## Rps4l, 40S ribosomal protein S4, Mus musculus

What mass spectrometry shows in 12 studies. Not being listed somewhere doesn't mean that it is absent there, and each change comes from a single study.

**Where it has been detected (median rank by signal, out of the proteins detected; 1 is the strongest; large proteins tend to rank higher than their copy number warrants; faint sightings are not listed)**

  thymus [#77 of 8000 (1 study)]
  tendon [#660 of 2300 (1 study)]
  gastruloids [#2000 of 5000 (1 study)]
  embryo [#2500 of 5700 (1 study)]
  testis [#3500 of 5900 (1 study)]
  head [#3600 of 5800 (1 study)]
  somites [#4300 of 7500 (1 study)]
  heart [#4000 of 5900 (1 study)]
  anterior presomitic mesoderm [#4600 of 7500 (1 study)]
  blood progenitor cells [#5000 of 8300 (1 study)]
  hippocampal neurons [#5000 of 8000 (1 study)]
  posterior presomitic mesoderm [#5000 of 7400 (1 study)]

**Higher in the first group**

  activated CD8+ T cells isolated from spleen and lymph nodes of mice | D-alpha-hydroxybutyrate vs control | quantified only in DAHB (n=3)
  left ventricle of adult mice | high-fat diet, L-NAME and chronic hypoxia vs standard chow diet | 2.4x (n=5)

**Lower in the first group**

  mouse embryonic stem cell-derived gastruloids | 96 h vs 0 h | 1.5x (n=3)
  mouse embryonic stem cell-derived gastruloids | 120 h vs 0 h | 1.8x (n=3)

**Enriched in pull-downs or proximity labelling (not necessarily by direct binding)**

  streptavidin pull-downs from mouse embryonic stem cells stably expressing BirA* fusion proteins | BirA*-LSD1 pull-down vs BirA*-NLS, retinoic acid for 66 h | 2.3x (n=4)
  anti-KLF5 and control IgG immunoprecipitations from mouse E14 embryonic stem cells | KLF5 antibody pull-down vs IgG control | quantified only in ESC KLF5 (n=3)

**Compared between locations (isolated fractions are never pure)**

  FACS-sorted cells from mouse embryonic stem cell-derived gastruloids | BFP-positive vs reporter-negative cells | 2.1x higher (n=3)